== TCDM_08112 (Protein transport protein Sec24C) in Trypanosoma cruzi [V5D902] ==

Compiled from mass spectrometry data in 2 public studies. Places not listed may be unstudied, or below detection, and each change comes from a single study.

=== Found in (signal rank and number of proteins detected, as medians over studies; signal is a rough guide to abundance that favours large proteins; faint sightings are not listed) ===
  cultured cells (Trypanosoma cruzi with Rattus norvegicus) [#800 of 3100 (1 study)]
  cultured cells [#1500 of 3500 (2 studies, 1200 to 1700)]

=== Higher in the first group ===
  metacyclic trypomastigotes vs epimastigotes, in Trypanosoma cruzi Sylvio X10 metacyclic trypomastigotes purified from culture vs Trypanosoma cruzi Sylvio X10 epimastigotes from axenic culture: 2.1× (n=4)
  amastigotes vs epimastigotes, in Trypanosoma cruzi Sylvio X10 amastigotes purified from infected H9-C2 cardiomyocyte cultures vs Trypanosoma cruzi Sylvio X10 epimastigotes from axenic culture: 5.7× (n=4)
  cell-derived trypomastigotes vs epimastigotes, in Trypanosoma cruzi Sylvio X10 cell culture-derived trypomastigotes from infected H9-C2 cardiomyocyte cultures vs Trypanosoma cruzi Sylvio X10 epimastigotes from axenic culture: 4.7× (n=4)